**tim11, ATP synthase subunit e, mitochondrial, Schizosaccharomyces pombe**

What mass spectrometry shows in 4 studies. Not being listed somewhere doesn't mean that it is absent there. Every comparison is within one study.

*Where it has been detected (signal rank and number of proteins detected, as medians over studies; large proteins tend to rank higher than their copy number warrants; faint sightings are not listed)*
  cultured cells — no. 1100 of 2400 (3 studies, 1000 to 1100)

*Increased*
  Schizosaccharomyces pombe whole-cell lysates; phosphate-free medium for 8 h vs before starvation: 1.4×
  Schizosaccharomyces pombe whole-cell lysates; phosphate-free medium for 12 h vs before starvation: 1.5×
  Schizosaccharomyces pombe whole-cell lysates; phosphate-free medium for 24 h vs before starvation: 1.9×